## Chlorocebus sabaeus CHD1 (Chromodomain helicase DNA binding protein 1)

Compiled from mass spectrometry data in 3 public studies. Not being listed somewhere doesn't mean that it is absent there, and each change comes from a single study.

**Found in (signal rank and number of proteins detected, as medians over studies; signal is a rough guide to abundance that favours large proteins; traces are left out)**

- Vero E6 cells (Chlorocebus sabaeus with Severe acute respiratory syndrome coronavirus 2); #1900 of 5200 (2 studies, 410 to 3400)
- Vero E6 cells; #1900 of 5100 (2 studies, 470 to 3400)
- COS-7 cells; #3000 of 7900 (1 study)